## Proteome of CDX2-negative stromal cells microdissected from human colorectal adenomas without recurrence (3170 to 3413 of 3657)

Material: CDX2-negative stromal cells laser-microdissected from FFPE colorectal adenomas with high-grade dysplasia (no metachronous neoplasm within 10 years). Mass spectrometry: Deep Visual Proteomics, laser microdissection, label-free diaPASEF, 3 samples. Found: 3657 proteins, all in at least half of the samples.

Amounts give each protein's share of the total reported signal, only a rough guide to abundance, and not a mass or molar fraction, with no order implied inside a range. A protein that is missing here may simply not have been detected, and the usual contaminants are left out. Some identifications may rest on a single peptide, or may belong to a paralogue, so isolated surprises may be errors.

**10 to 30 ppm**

| gene | protein |
| --- | --- |
| AARSD1 | Alanyl-tRNA editing protein Aarsd1 |
| ACP2 | Lysosomal acid phosphatase |
| ADIPOQ | Adiponectin |
| AGFG1 | Arf-GAP domain and FG repeat-containing protein 1 |
| AGTRAP | Type-1 angiotensin II receptor-associated protein |
| AHSG | Alpha-2-HS-glycoprotein |
| AK4 | Adenylate kinase 4, mitochondrial |
| AKR1C3 | Aldo-keto reductase family 1 member C3 |
| ANKHD1 | Ankyrin repeat and KH domain-containing protein 1 |
| AP1S1 | AP-1 complex subunit sigma-1A |
| APP | Amyloid-beta precursor protein |
| ARAP1 | Arf-GAP with Rho-GAP domain, ANK repeat and PH domain-containing protein 1 |
| ARFGAP1 | ADP-ribosylation factor GTPase-activating protein 1 |
| ARMC8 | Armadillo repeat-containing protein 8 |
| ATXN2 | Ataxin-2 |
| AUP1 | Lipid droplet-regulating VLDL assembly factor AUP1 |
| BCL11B | B-cell lymphoma/leukemia 11B |
| CAMK1D | Calcium/calmodulin-dependent protein kinase type 1D |
| CBL | E3 ubiquitin-protein ligase CBL |
| CBX1 | Chromobox protein homolog 1 |
| CD101 | Immunoglobulin superfamily member 2 |
| CDS2 | Phosphatidate cytidylyltransferase 2 |
| CEACAM8 | Cell adhesion molecule CEACAM8 |
| CHIT1 | Chitotriosidase-1 |
| CHMP1A | Charged multivesicular body protein 1a |
| CIAO2A | Cytosolic iron-sulfur assembly component 2A |
| CLPTM1 | Putative lipid scramblase CLPTM1 |
| COG3 | Conserved oligomeric Golgi complex subunit 3 |
| COL8A1 | Collagen alpha-1(VIII) chain |
| COPS6 | COP9 signalosome complex subunit 6 |
| COPS8 | COP9 signalosome complex subunit 8 |
| CRAT | Carnitine O-acetyltransferase |
| CTSA | Lysosomal protective protein |
| CUL4B | Cullin-4B |
| CUL5 | Cullin-5 |
| DAB2 | Disabled homolog 2 |
| DAP | Death-associated protein 1 |
| DAP3 | Small ribosomal subunit protein mS29 |
| DCTN4 | Dynactin subunit 4 |
| DGLUCY | D-glutamate cyclase, mitochondrial |
| DHRS1 | Dehydrogenase/reductase SDR family member 1 |
| DHRS11 | Dehydrogenase/reductase SDR family member 11 |
| DNAAF5 | Dynein axonemal assembly factor 5 |
| DNAJA1 | DnaJ homolog subfamily A member 1 |
| DNAJB2 | DnaJ homolog subfamily B member 2 |
| DNAJC1 | DnaJ homolog subfamily C member 1 |
| DNAJC7 | DnaJ homolog subfamily C member 7 |
| DUT | Deoxyuridine 5'-triphosphate nucleotidohydrolase |
| EEFSEC | Selenocysteine-specific elongation factor |
| EGFR | Epidermal growth factor receptor |
| EHHADH | Peroxisomal bifunctional enzyme |
| EIF4E | Eukaryotic translation initiation factor 4E |
| ELAPOR1 | Endosome/lysosome-associated apoptosis and autophagy regulator 1 |
| ELMO2 | Engulfment and cell motility protein 2 |
| ELP3 | Elongator complex protein 3 |
| EMC3 | ER membrane protein complex subunit 3 |
| ENGASE | Cytosolic endo-beta-N-acetylglucosaminidase |
| EPS8 | Epidermal growth factor receptor kinase substrate 8 |
| ESRP1 | Epithelial splicing regulatory protein 1 |
| EXOSC8 | Exosome complex component RRP43 |
| EXOSC9 | Exosome complex component RRP45 |
| FILIP1L | Filamin A-interacting protein 1-like |
| FMR1 | Fragile X messenger ribonucleoprotein 1 |
| GABPA | GA-binding protein alpha chain |
| GFER | Growth factor, augmenter of liver regeneration |
| GIMAP7 | GTPase IMAP family member 7 |
| GLA | Alpha-galactosidase A |
| GLUL | Glutamine synthetase |
| GM2A | Ganglioside GM2 activator |
| GMIP | GEM-interacting protein |
| GNG10 | Guanine nucleotide-binding protein G(I)/G(S)/G(O) subunit gamma-10 |
| GNG7 | Guanine nucleotide-binding protein G(I)/G(S)/G(O) subunit gamma-7 |
| GOLGA7 | Golgin subfamily A member 7 |
| GOPC | Golgi-associated PDZ and coiled-coil motif-containing protein |
| GPC4 | Glypican-4 |
| GPHN | Gephyrin |
| GPR89A | Golgi pH regulator A |
| GRAP2 | GRB2-related adapter protein 2 |
| GTF2E1 | General transcription factor IIE subunit 1 |
| H0Y626 | RING-type E3 ubiquitin transferase |
| HDAC1 | Histone deacetylase 1 |
| HELZ2 | 3'-5' exoribonuclease HELZ2 |
| HIKESHI | Protein Hikeshi |
| HLA-DQA1 | HLA class II histocompatibility antigen, DQ alpha 1 chain |
| HMGCS1 | Hydroxymethylglutaryl-CoA synthase, cytoplasmic |
| HSPA13 | Heat shock 70 kDa protein 13 |
| IFITM2 | Interferon-induced transmembrane protein 2 |
| IGHV1-18 | Immunoglobulin heavy variable 1-18 |
| IGKV2-24 | Immunoglobulin kappa variable 2-24 |
| IGSF8 | Immunoglobulin superfamily member 8 |
| IKBKG | NF-kappa-B essential modulator |
| IMP3 | U3 small nucleolar ribonucleoprotein protein IMP3 |
| ITPA | Inosine triphosphate pyrophosphatase |
| J3KR12 | Uncharacterized protein |
| KDM3B | Lysine-specific demethylase 3B |
| KGD4 | Alpha-ketoglutarate dehydrogenase component 4 |
| KPNA2 | Importin subunit alpha-1 |
| KPNA4 | Importin subunit alpha-3 |
| LAMTOR5 | Ragulator complex protein LAMTOR5 |
| LCLAT1 | Lysocardiolipin acyltransferase 1 |
| LEMD3 | Inner nuclear membrane protein Man1 |
| LIME1 | Lck-interacting transmembrane adapter 1 |
| LRCH4 | Leucine-rich repeat and calponin homology domain-containing protein 4 |
| LRRC57 | Leucine-rich repeat-containing protein 57 |
| LRSAM1 | E3 ubiquitin-protein ligase LRSAM1 |
| MAN2A1 | Alpha-mannosidase 2 |
| MAOB | Amine oxidase [flavin-containing] B |
| MAP2K2 | Dual specificity mitogen-activated protein kinase kinase 2 |
| MCAT | Malonyl-CoA-acyl carrier protein transacylase, mitochondrial |
| MED25 | Mediator of RNA polymerase II transcription subunit 25 |
| MFN1 | Mitofusin-1 |
| MICALL2 | MICAL-like protein 2 |
| MOCS3 | Adenylyltransferase and sulfurtransferase MOCS3 |
| MRPS18B | Small ribosomal subunit protein mS40 |
| MRPS2 | Small ribosomal subunit protein uS2m |
| MS4A1 | B-lymphocyte antigen CD20 |
| MT-CYB | Cytochrome b |
| MTM1 | Myotubularin |
| MUC5B | Mucin-5B |
| MVB12A | Multivesicular body subunit 12A |
| MX1 | Interferon-induced GTP-binding protein Mx1 |
| MYO5A | Unconventional myosin-Va |
| NAXD | ATP-dependent (S)-NAD(P)H-hydrate dehydratase |
| NBAS | NBAS subunit of NRZ tethering complex |
| NDE1 | Nuclear distribution protein nudE homolog 1 |
| NEXN | Nexilin |
| NHLRC2 | NHL repeat-containing protein 2 |
| NLE1 | Notchless protein homolog 1 |
| NOXO1 | NADPH oxidase organizer 1 |
| NT5C3A | Cytosolic 5'-nucleotidase 3A |
| NT5DC1 | 5'-nucleotidase domain-containing protein 1 |
| NUCB2 | Nucleobindin-2 |
| NUP50 | Nuclear pore complex protein Nup50 |
| OPTN | Optineurin |
| OSBPL3 | Oxysterol-binding protein-related protein 3 |
| OSBPL9 | Oxysterol-binding protein-related protein 9 |
| P3H1 | Prolyl 3-hydroxylase 1 |
| PAAF1 | Proteasomal ATPase-associated factor 1 |
| PAK4 | Serine/threonine-protein kinase PAK 4 |
| PAPSS1 | Bifunctional 3'-phosphoadenosine 5'-phosphosulfate synthase 1 |
| PCDH1 | Protocadherin-1 |
| PDCL3 | Phosducin-like protein 3 |
| PDK3 | [Pyruvate dehydrogenase (acetyl-transferring)] kinase isozyme 3, mitochondrial |
| PDS5B | Sister chromatid cohesion protein PDS5 homolog B |
| PELO | Protein pelota homolog |
| PFDN5 | Prefoldin subunit 5 |
| PHACTR4 | Phosphatase and actin regulator 4 |
| PITPNA | Phosphatidylinositol transfer protein alpha isoform |
| PLCB2 | 1-phosphatidylinositol 4,5-bisphosphate phosphodiesterase beta-2 |
| PLCB4 | 1-phosphatidylinositol 4,5-bisphosphate phosphodiesterase beta-4 |
| PLCG1 | 1-phosphatidylinositol 4,5-bisphosphate phosphodiesterase gamma-1 |
| PLEKHF1 | Pleckstrin homology domain-containing family F member 1 |
| PNKD | Probable thioesterase PNKD |
| PNPO | Pyridoxine-5'-phosphate oxidase |
| POLDIP2 | Polymerase delta-interacting protein 2 |
| POLG | DNA polymerase subunit gamma-1 |
| POLR2C | DNA-directed RNA polymerase II subunit RPB3 |
| PON1 | Serum paraoxonase/arylesterase 1 |
| PPFIA1 | Liprin-alpha-1 |
| PPIP5K2 | Inositol hexakisphosphate and diphosphoinositol-pentakisphosphate kinase |
| PRKAB1 | 5'-AMP-activated protein kinase subunit beta-1 |
| PRKRA | Interferon-inducible double-stranded RNA-dependent protein kinase activator A |
| PRXL2A | Peroxiredoxin-like 2A |
| PSMB5 | Proteasome subunit beta type-5 |
| PSMD10 | 26S proteasome non-ATPase regulatory subunit 10 |
| PTGES2 | Prostaglandin E synthase 2 |
| PTPRF | Receptor-type tyrosine-protein phosphatase F |
| PURB | Transcriptional regulator protein Pur-beta |
| QTRT2 | Queuine tRNA-ribosyltransferase accessory subunit 2 |
| RAD21 | Double-strand-break repair protein rad21 homolog |
| RBM27 | RNA-binding protein 27 |
| RBM42 | RNA-binding protein 42 |
| RBM47 | RNA-binding protein 47 |
| RCN3 | Reticulocalbin-3 |
| RCOR1 | REST corepressor 1 |
| RGS14 | Regulator of G-protein signaling 14 |
| RHEB | GTP-binding protein Rheb |
| RIPK1 | Receptor-interacting serine/threonine-protein kinase 1 |
| RNF123 | E3 ubiquitin-protein ligase RNF123 |
| RNF40 | E3 ubiquitin-protein ligase BRE1B |
| RPF2 | Ribosome production factor 2 homolog |
| RPL10 | Ribosomal protein L10 |
| RPL7L1 | Ribosomal protein uL30-like |
| RPP30 | Ribonuclease P protein subunit p30 |
| RRP12 | RRP12-like protein |
| RSRC2 | Arginine/serine-rich coiled-coil protein 2 |
| SARG | Specifically androgen-regulated gene protein |
| SARS2 | Seryl-tRNA synthetase 2, mitochondrial |
| SASH3 | SAM and SH3 domain-containing protein 3 |
| SDCBP | Syntenin-1 |
| SEC13 | Protein SEC13 homolog |
| SELENOS | Selenoprotein S |
| SEMA4A | Semaphorin-4A |
| SEMA4B | Semaphorin-4B |
| SEPTIN10 | Septin-10 |
| SERPINA10 | Serpin family A member 10 |
| SERPINE2 | Glia-derived nexin |
| SETD3 | Actin-histidine N-methyltransferase |
| SIGIRR | Single Ig IL-1-related receptor |
| SIPA1 | Signal-induced proliferation-associated protein 1 |
| SLAIN2 | SLAIN motif-containing protein 2 |
| SLC25A22 | Mitochondrial glutamate carrier 1 |
| SLC25A4 | ADP/ATP translocase 1 |
| SNRPB2 | U2 small nuclear ribonucleoprotein B'' |
| SRRM1 | Serine/arginine repetitive matrix protein 1 |
| STAM2 | Signal transducing adapter molecule 2 |
| STAT5A | Signal transducer and activator of transcription 5A |
| STAT6 | Signal transducer and activator of transcription 6 |
| STIM1 | Stromal interaction molecule 1 |
| STXBP1 | Syntaxin-binding protein 1 |
| TBC1D9B | TBC1 domain family member 9B |
| TFCP2 | Alpha-globin transcription factor CP2 |
| TFIP11 | Tuftelin-interacting protein 11 |
| THOC2 | THO complex subunit 2 |
| TIGAR | Fructose-2,6-bisphosphatase TIGAR |
| TIPRL | TIP41-like protein |
| TJP3 | Tight junction protein ZO-3 |
| TM9SF3 | Transmembrane 9 superfamily member 3 |
| TMCO1 | Calcium load-activated calcium channel |
| TMEM97 | Sigma intracellular receptor 2 |
| TNFAIP2 | Tumor necrosis factor alpha-induced protein 2 |
| TP53I3 | Quinone oxidoreductase PIG3 |
| TP53RK | EKC/KEOPS complex subunit TP53RK |
| TRAF3IP3 | TRAF3-interacting JNK-activating modulator |
| TRAPPC9 | Trafficking protein particle complex subunit 9 |
| TRIM56 | E3 ubiquitin-protein ligase TRIM56 |
| TRIP11 | Thyroid receptor-interacting protein 11 |
| TRIP12 | E3 ubiquitin-protein ligase TRIP12 |
| TSNAX | Translin-associated protein X |
| TUBA1C | Tubulin alpha chain |
| TUBGCP3 | Gamma-tubulin complex component 3 |
| UBAP2L | Ubiquitin-associated protein 2-like |
| UBP1 | Upstream-binding protein 1 |
| UBQLN4 | Ubiquilin-4 |
| VCPIP1 | Deubiquitinating protein VCPIP1 |
| VPS35L | VPS35 endosomal protein-sorting factor-like |
| WDR13 | WD repeat-containing protein 13 |
| WTAP | Pre-mRNA-splicing regulator WTAP |
| YARS2 | Tyrosine--tRNA ligase, mitochondrial |
| YIPF3 | Protein YIPF3 |
| YIPF6 | Protein YIPF6 |
| YLPM1 | YLP motif-containing protein 1 |
| ZC3H14 | Zinc finger CCCH domain-containing protein 14 |
| ZC3H18 | Zinc finger CCCH-type containing 18 |